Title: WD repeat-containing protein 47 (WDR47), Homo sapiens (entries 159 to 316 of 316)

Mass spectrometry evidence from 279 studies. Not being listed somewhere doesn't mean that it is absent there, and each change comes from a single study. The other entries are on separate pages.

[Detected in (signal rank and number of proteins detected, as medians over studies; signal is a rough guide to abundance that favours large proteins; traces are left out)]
- renal proximal tubular epithelial cells | #4700 of 7500 (1 study)
- Flp-In T-REx 293 cells | #4900 of 8300 (1 study)
- renal proximal tubular epithelial cells (Homo sapiens with BK polyomavirus) | #4700 of 7500 (1 study)
- A-498 cells | #4700 of 7400 (1 study)
- WM239A cells | #4700 of 7200 (1 study)
- U937 cells | #4700 of 7300 (1 study)
- lentoid bodies | #5200 of 8700 (1 study)
- Merkel cell carcinoma xenograft tumor (Homo sapiens with Mus musculus) | #5700 of 11000 (1 study)
- LPS141 cells | #4500 of 6600 (1 study)
- A549 cells (Homo sapiens with Influenza A virus) | #5200 of 8600 (1 study)
- NCI-H1568 cells | #4800 of 7200 (1 study)
- RKO cells | #4800 of 7400 (1 study)
- U-87 MG cells | #5000 of 7900 (2 studies, 4900 to 5100)
- HFFF2 cells | #4600 of 6700 (1 study)
- iPSC-derived astrocytes | #4700 of 6900 (3 studies, 4400 to 4800)
- MDA-MB-231 cells | #5000 of 7700 (5 studies, 3200 to 5700)
- iPSC-derived midbrain progenitor cells | #4600 of 6700 (1 study)
- pancreatic tumor | #5000 of 7600 (1 study)
- LS180 cells | #6000 of 11000 (1 study)
- SW620 cells | #5100 of 7900 (1 study)
- Flp-In 293 cells | #5000 of 7700 (1 study)
- SW480 cells | #5200 of 7900 (1 study)
- T-ALL cells | #5000 of 7500 (1 study)
- Huh7 cells | #5800 of 9800 (3 studies, 3700 to 6100)
- HAP1 cells | #5200 of 8100 (4 studies, 4300 to 6000)
- foreskin fibroblasts | #5600 of 9000 (1 study)
- PSN1 cells | #5600 of 8900 (1 study)
- MEL202 R625G-DEG cells | #5400 of 7900 (1 study)
- trophectoderm-like cells | #5700 of 8600 (1 study)
- PANC-1 cells | #5700 of 8500 (2 studies, 5400 to 6000)
- prostate cancer cells | #6100 of 9600 (1 study)
- DLD-1 cells | #6100 of 9300 (2 studies, 6000 to 6200)
- U2OS cells | #6100 of 9300 (2 studies, 6000 to 6200)
- HEK293 Flp-In cells | #5800 of 8400 (1 study)
- embryoid bodies | #6300 of 9500 (1 study)
- A549 cells | #6100 of 8900 (2 studies, 5600 to 6600)
- T-REx-293 cells | #6200 of 8900 (1 study)

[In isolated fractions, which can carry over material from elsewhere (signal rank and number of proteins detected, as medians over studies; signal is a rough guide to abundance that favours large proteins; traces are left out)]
- angular gyrus, sarkosyl-insoluble fraction | #110 of 7500 (1 study)
- frontal cortex, sarkosyl-insoluble fraction | #260 of 2100 (1 study)
- fetal cortex cerebroids, insoluble extracellular matrix fraction | #290 of 2500 (1 study)
- cerebral cortex, sarkosyl-insoluble fraction | #270 of 1800 (1 study)
- angular gyrus, Sarkosyl-soluble fraction | #610 of 4000 (1 study)
- cerebral cortex, insoluble fraction | #330 of 1200 (1 study)
- cerebral cortex, synaptoneurosomes | #800 of 5400 (1 study)
- fetal cortex cerebroids, soluble ECM fraction | #710 of 2800 (1 study)
- brain, sarkosyl-insoluble fraction | #740 of 2500 (1 study)
- spinal cord, synaptoneurosomes | #1300 of 5500 (1 study)
- fibroblasts, cytosol (Homo sapiens with Murine respirovirus) | #1500 of 5900 (1 study)
- fibroblasts, cytosol | #1600 of 6100 (1 study)

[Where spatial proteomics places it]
- cytosol | U2OS cells, HEK293 cells
- microtubule cytoskeleton | HEK293 cells
- cytosol, including cytoskeleton | NCI-H322 cells
- plasma membrane (UniProt gives cytoplasm and cytoskeleton) | iNeurons

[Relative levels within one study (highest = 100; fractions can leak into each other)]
- bone cancer cell lines 100, upper aerodigestive tract cancer cell lines 84, central nervous system cancer cell lines 83, kidney cancer cell lines 80, down to pancreas cancer cell lines 39
- BT-20 cells 100, HCC38 cells 88, HCC1419 cells 64, MDA-MB-157 cells 62, down to T47D cells 39
- BT-549 cells 100, HCC2157 cells 93, MDA-MB-231 cells 74, HCC1599 cells 67, down to HCC1937 cells 51
- foreskin fibroblasts 100, embryoid bodies 68, embryonic stem cells 52
- LPS141 cells 100, A431 cells 93, NCI-H2030 cells 59, Jurkat cells 59, down to SK-MEL-2 cells 23

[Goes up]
- day 43 vs day 0 of differentiation — human cerebral organoids derived from stem cells — 1.5-fold (n=4)
- day 70 vs day 0 of differentiation — human cerebral organoids derived from stem cells — 2.4-fold (n=4)
- day 120 vs day 0 of differentiation — human cerebral organoids derived from stem cells — 2.4-fold (n=4)
- neurons vs neural progenitor cells — cortical neurons differentiated from human induced pluripotent stem cells vs neural progenitor cells differentiated from human induced pluripotent stem cells — 9-fold (n=6)
- 14 days of differentiation (PBS) vs undifferentiated — human neural stem cells differentiated in culture for 14 days vs human neural stem cells in culture — 3-fold (n=3)
- 90 days of differentiation vs undifferentiated stem cells — human neocortex-derived neuroepithelial stem cell cultures — 1.7-fold (n=3)
- 120 days of differentiation vs undifferentiated stem cells — human neocortex-derived neuroepithelial stem cell cultures — 1.6-fold (n=2)
- 5 µM FRB56 vs untreated — patient-derived GNS166 glioma stem cells cultured as adherent neural stem cell cultures — 1.6-fold (n=4)
- chronic heat stress 39 °C for 4 days vs 37 °C, Hsp90α knockout — human HEK293T cells — 1.6-fold (n=3)
- miR-34a vs negative control siRNA — human HEK293T cells — 1.7-fold (n=5)
- abasic-modified miR-34a vs negative control siRNA — human HEK293T cells — 1.6-fold (n=5)
- HCMV infection (72 h) vs mock, in ZAP knockout cells — human HFF-1 foreskin fibroblasts — quantified only in KO HCMV 72h (n=4)
- day 1 vs day 0 of neuronal differentiation — H9 human embryonic stem cells differentiating into induced neurons by NGN2 induction — 1.5-fold (n=2)
- day 2 vs day 0 of neuronal differentiation — H9 human embryonic stem cells differentiating into induced neurons by NGN2 induction — 1.6-fold (n=2)
- day 4 vs day 0 of neuronal differentiation — H9 human embryonic stem cells differentiating into induced neurons by NGN2 induction — 1.8-fold (n=2)
- day 6 vs day 0 of neuronal differentiation — H9 human embryonic stem cells differentiating into induced neurons by NGN2 induction — 2.9-fold (n=2); this study has 3 more such comparisons
- 9 days of differentiation vs undifferentiated iPSCs — human iPSC-derived NGN2-induced glial-free excitatory neurons (igNeurons) differentiated from iPSCs — 86-fold (n=3)
- day 40 neurons vs undifferentiated iPSCs — human iPSC-derived NGN2-induced glial-free excitatory neurons (igNeurons) differentiated from iPSCs — 140-fold (n=3)
- day 7 of neuronal induction vs undifferentiated iPSCs — human iPSC-derived cells carrying doxycycline-inducible NGN2, cultured feeder-free — 25-fold (n=3)
- day 14 of neuronal induction vs undifferentiated iPSCs — human iPSC-derived cells carrying doxycycline-inducible NGN2, cultured feeder-free — 24-fold (n=3)
- day 17 of differentiation vs day 0 — human induced pluripotent stem cells differentiated into keratinocytes in culture — 2.1-fold (n=5)
- passage 0 vs day 17 of differentiation — human induced pluripotent stem cells differentiated into keratinocytes in culture — 2.2-fold (n=5)
- day 3 of neuronal differentiation vs undifferentiated iPSCs — human KOLF2.1J iPSCs differentiated into neurons in culture — 3.7-fold (n=5)
- day 7 of neuronal differentiation vs undifferentiated iPSCs — human KOLF2.1J iPSCs differentiated into neurons in culture — 22-fold (n=5)
- day 10 of neuronal differentiation vs undifferentiated iPSCs — human KOLF2.1J iPSCs differentiated into neurons in culture — 31-fold (n=5)
- day 14 of neuronal differentiation vs undifferentiated iPSCs — human KOLF2.1J iPSCs differentiated into neurons in culture — 40-fold (n=5); this study has 2 more such comparisons
- day 5 vs day 3 of doxycycline-induced NGN3 differentiation — human NGN3-inducible iPSC-derived neurons (NGN3m line) differentiated in culture — 4.1-fold (n=3)
- day 4 of differentiation vs day 0 iPSCs — human Ff-I01 iPSCs differentiated into hepatocyte-like cells in 2D culture — 2.1-fold (n=2)
- chronic BRAF-inhibitor resistant vs parental, both DMSO-treated — human K029A melanoma cells — 1.6-fold (n=3)
- day 15 of differentiation vs day 0, wild type — human LUHMES cells differentiated towards neurons in culture — quantified only in WT day 15 (n=3)
- STARD7 shRNA knockdown vs control shRNA — human MCF7 breast cancer cells — 2.1-fold (n=3)
- PLXNB2 siRNA knockdown vs control siRNA, both as clusters — human MDA-MB-231 breast cancer cells — 1.7-fold (n=3)
- CD44 siRNA knockdown vs control — human MDA-MB-231 breast cancer cells — 1.3-fold (n=3)
- palbociclib (7 days) vs DMSO, in serum-containing medium — human MDA-MB-231 breast cancer cells — 1.3-fold (n=2)
- day 10 vs day 1 of differentiation, without IGF1 — primary human myotubes differentiated in culture from skeletal muscle myoblasts in serum-free medium — 7-fold (n=4)
- day 10 vs day 1 of differentiation, with IGF1 — primary human myotubes differentiated in culture from skeletal muscle myoblasts in serum-free medium — 6.8-fold (n=4)
- day 120 vs day 40 in hSYN1::dTomato+ neurons — hSYN1::dTomato-positive cells FACS-sorted from telencephalic organoids grown from human H9 dual reporter stem cells — 1.4-fold (n=3)
- PC3 prostate cancer cells vs benign RWPE-1 cells, both in MEM — human PC3 prostate cancer cells vs human RWPE-1 benign prostate epithelial cells — 1.9-fold (n=3)
- ZNF217 knockout vs wild type — human RC-K8 lymphoma cell clones — 1.4-fold (n=4)
- doxycycline-induced EWSR1-FLI1 knockdown vs untreated — human RD-ES Ewing sarcoma cells with doxycycline-inducible EWSR1-FLI1 shRNA — 1.5-fold (n=3)
- day 3 vs day 0 of neuronal induction, 2D culture — human ReNcell neural stem cells differentiated into neurons — 2.1-fold (n=2)
- day 8 vs day 0 of neuronal induction, 2D culture — human ReNcell neural stem cells differentiated into neurons — 2.7-fold (n=2)
- day 18 vs day 0 of neuronal induction, 2D culture — human ReNcell neural stem cells differentiated into neurons — 1.9-fold (n=2)
- day 3 vs day 0 of neuronal induction, 3D culture — human ReNcell neural stem cells differentiated into neurons — 1.5-fold (n=2); this study has 2 more such comparisons
- miR-143 mimic vs scrambled control miRNA — primary human retinal endothelial cells — 1.5-fold (n=4)
- differentiated vs undifferentiated, wild type — human SH-SY5Y neuroblastoma cells — 1.8-fold (n=3)
- FT671 vs DMSO, undifferentiated — human SH-SY5Y neuroblastoma cells — 2.3-fold (n=3)
- 500 nM decitabine vs untreated — human SKOV3-IP1 ovarian cancer cells — 1.9-fold (n=3)
- day 60 vs day 40 — intact dorsal forebrain-enriched telencephalic organoids grown from human H9 embryonic stem cells — 1.6-fold (n=3)
- day 90 vs day 60 — intact dorsal forebrain-enriched telencephalic organoids grown from human H9 embryonic stem cells — 1.5-fold (n=3)
- prostratin vs untreated — human U1 promonocytic cells latently infected with HIV-1 — 1.3-fold (n=3)

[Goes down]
- dBET6-resistant vs parental — human A1847 ovarian cancer cells — 3.5-fold (n=4)
- thalidomide-degrader-resistant vs parental — human A1847 ovarian cancer cells — 2.6-fold (n=4)
- gemcitabine (20 nM, 24 h) vs untreated — human A375 melanoma cells — 1.6-fold (n=3)
- toxic epidermal necrolysis vs healthy skin — pan-cytokeratin-positive keratinocytes laser-microdissected from FFPE skin biopsies of people — 1.6-fold (n=5)
- doxycycline-induced EWSR1-ERG knockdown vs untreated — human EW-3 Ewing sarcoma cells with doxycycline-inducible EWSR1-ERG shRNA — 1.9-fold (n=3)
- E326K GCase overexpression vs empty vector — human Flp-In T-REx HEK293 cells inducibly expressing V5-FLAG-tagged GCase or empty vector — 1.5-fold (n=2)
- 10 µM DUBTAC A1 (48 h) vs DMSO — human Huh7 cells — 1.7-fold (n=3)
- iPSC 201B7 vs parental dermal fibroblasts — human induced pluripotent stem cells 201B7 vs human dermal fibroblasts HDF1388 in culture — 4.9-fold (n=3)
- lesional psoriasis skin vs healthy control skin — laser-microdissected inner epidermis (excluding stratum corneum) of human skin biopsies — 1.5-fold (n=8)
- day 11 of differentiation vs day 0 iPSCs — human Ff-I01 iPSCs differentiated into hepatocyte-like cells in 2D culture — 1.9-fold (n=3)
- day 13 of differentiation vs day 0 iPSCs — human Ff-I01 iPSCs differentiated into hepatocyte-like cells in 2D culture — 2.4-fold (n=3)
- day 17 of differentiation vs day 0 iPSCs — human Ff-I01 iPSCs differentiated into hepatocyte-like cells in 2D culture — 3.4-fold (n=2)
- long-term estrogen-deprived (LTED) vs parental, both serum-starved and unstimulated — human MCF7 breast cancer cells — 1.5-fold (n=3)
- long-term estrogen deprivation vs parental regular medium — human MCF7 breast cancer cells — 1.7-fold (n=3)
- differentiation for 10 days vs undifferentiated, wild type — human SH-SY5Y neuroblastoma cells — 1.5-fold (n=3)
- reconditioning with whole blood vs decellularized — tissue-engineered human veins — 1.7-fold (n=15)

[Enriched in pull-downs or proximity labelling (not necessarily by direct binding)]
- PLK1-3HA pull-down vs control pull-down — anti-HA pull-downs from human cultured cells arrested in mitosis with nocodazole and treated with BI-2536 — 11-fold (n=6)
- PSMA4-BirA* pull-down vs BirA* alone — streptavidin pull-downs from human HEK293T (Flp-In T-REx 293) cells with tetracycline-induced expression of the biotin ligase BirA*, grown with biotin — 2.4-fold (n=4)
- mouse anti-ITM2B pull-down vs mouse IgG control — anti-ITM2B immunoprecipitates from post-mortem human retina — 8.7-fold (n=3, technical repeats)

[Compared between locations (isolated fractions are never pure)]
- density fraction 4 (endo-lysosomal-enriched EVs) vs fraction 1 (plasma membrane-enriched EVs) — extracellular vesicles isolated by density gradient from postmortem brain tissue of individuals with Alzheimer's disease — 3.6-fold higher (n=8)
- density fraction 8 vs fraction 1 — extracellular vesicles isolated by density gradient from postmortem brain tissue of individuals with Alzheimer's disease — 7.9-fold higher (n=5)
- nucleus vs cytosol, resting cells — Homo sapiens CD4+ T cells — 2.8-fold lower (n=3)
- membrane/organelle fraction vs cytosol, resting cells — Homo sapiens CD4+ T cells — 2.4-fold lower (n=3)
- isolated cerebral vessels vs bulk cortical tissue — cortical brain tissue of healthy adult humans — 2.9-fold lower (n=4)
- cortical plate vs ventricular zone — microdissected layers of human developing neocortex — 3.6-fold higher (n=4, technical repeats)
- foreskin fibroblasts vs HS980 embryonic stem cells — Homo sapiens — 1.9-fold higher (n=3)
- neurites vs somata, wild-type ZNF804A — Homo sapiens iPSC-derived cortical neurons — 1.7-fold higher (n=5)
- hSYN1::dTomato+ neurons vs SOX2::EGFP+ progenitors at day 40 — Homo sapiens — 2-fold higher (n=3)
- hSYN1::dTomato+ neurons vs SOX2::EGFP+ progenitors at day 60 — Homo sapiens — 1.9-fold higher (n=3)
- hSYN1::dTomato+ neurons vs SOX2::EGFP+ progenitors at day 90 — Homo sapiens — 1.8-fold higher (n=3)
- hSYN1::dTomato+ neurons vs SOX2::EGFP+ progenitors at day 120 — Homo sapiens — 1.6-fold higher (n=3)
- white matter vs cortex in control brain — laser-microdissected formalin-fixed post-mortem human brain tissue — 1.8-fold lower (n=3)

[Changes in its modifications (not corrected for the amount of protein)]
- S284 phosphorylation (A0A0A0MRE6): 10 µM L41 (72 h) vs untreated — human U251 glioblastoma cells — 1.6-fold higher (n=4)
- S284 phosphorylation (A0A0A0MRE6): DYRK1A knockdown (doxycycline 72 h) vs same cells without doxycycline — human U251 glioblastoma cells carrying doxycycline-inducible shRNA — 1.9-fold lower (n=4)
- S289 phosphorylation (O94967): 10% serum (10 min) vs untreated — human ML-1 cells — 7.8-fold higher (n=4)
- S292 phosphorylation (O94967): 10% serum (10 min) vs untreated — human ML-1 cells — 2-fold lower (n=4)
- S296 phosphorylation (O94967): 10% serum (10 min) vs untreated — human MIA PaCa-2 cells — 110-fold lower (n=4)
- S297 phosphorylation (O94967): 10% serum (10 min) vs untreated — human DLD-1 cells — 170-fold higher (n=4)
- S297 phosphorylation (O94967): DYRK1B-SFB overexpression (doxycycline, 36 h) vs DYRK1B control line — human RPE1 epithelial cells — 1.5-fold lower (n=2)
- S304 phosphorylation (O94967): okadaic acid vs untreated — human retinal pigment epithelial cells — 1.3-fold higher (n=3)
- S312 phosphorylation (O94967): HBSS starvation (1 h) vs fed DMEM — human A549 cells — 1.7-fold higher (n=6)
- S312 phosphorylation (O94967): 10% serum (10 min) vs untreated — human cardiac myocytes (HCM) in culture — 1.9-fold lower (n=4)
- S312 phosphorylation (O94967): cardiac progenitor cell EVs (30 min) vs PBS — human HMEC-1 microvascular endothelial cells — 2.1-fold lower (n=3)
- S312 phosphorylation (O94967): hypoxia and glucose deprivation vs normoxia and glucose-replete — human T24 bladder cancer cells — 2-fold lower (n=3)
- S332 phosphorylation (O94967): USP7 inhibitor (2 h) vs untreated — human retinal pigment epithelial cells — 1.6-fold lower (n=3)
- S332 phosphorylation (O94967): okadaic acid vs untreated — human retinal pigment epithelial cells — 1.6-fold higher (n=3)
- S578 phosphorylation (O94967): 10% serum (10 min) vs untreated — human cardiac myocytes (HCM) in culture — 1.8-fold lower (n=4)
- T542 phosphorylation (O94967): LB-100 (4 µM, 12 h) vs untreated — human SW-480 colorectal adenocarcinoma cells — 2.7-fold higher (n=4)
- T6 phosphorylation (O94967): brigatinib (2.5 µM, 24 h) vs untreated — human OVCAR-8 ovarian cancer cells — 2.2-fold lower (n=3)